**RNPEP (Uncharacterized protein) in Bos taurus**

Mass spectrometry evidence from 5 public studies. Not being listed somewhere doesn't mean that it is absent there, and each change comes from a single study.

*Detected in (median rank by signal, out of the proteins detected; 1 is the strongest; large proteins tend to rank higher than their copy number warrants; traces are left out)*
- submandibular gland  no. 210 of 3100 (1 study)
- anterior pituitary  no. 1100 of 3800 (1 study)
- testis  no. 1500 of 4400 (1 study)
- milk somatic cells  no. 1000 of 1500 (1 study)
- granulosa cells  no. 2300 of 4100 (1 study)